== Organic acids in wild-type Staphylococcus aureus cells grown without glucose ==

Wild-type Staphylococcus aureus was grown for 4 hours in tryptic soy broth lacking dextrose. The cells were washed in PBS and extracted. A targeted LC-MS/MS panel of TCA-cycle intermediates, pyruvate and lactate was then quantified relative to cell protein. Without glucose, the bacteria rely on amino acids and other carbon sources in the broth.

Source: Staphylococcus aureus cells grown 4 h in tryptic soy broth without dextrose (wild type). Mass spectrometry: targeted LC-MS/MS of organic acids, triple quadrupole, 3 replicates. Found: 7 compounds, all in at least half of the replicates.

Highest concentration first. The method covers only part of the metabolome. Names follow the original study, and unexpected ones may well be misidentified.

rank	molecule
1	Succinic acid
2	Lactic acid
3	Malic acid
4	Citric acid
5	Pyruvic acid
6	2-Oxoglutaric acid
7	Fumaric acid

Succinate and lactate far outweigh the other measured acids. Citrate, 2-oxoglutarate and fumarate are present at much lower levels.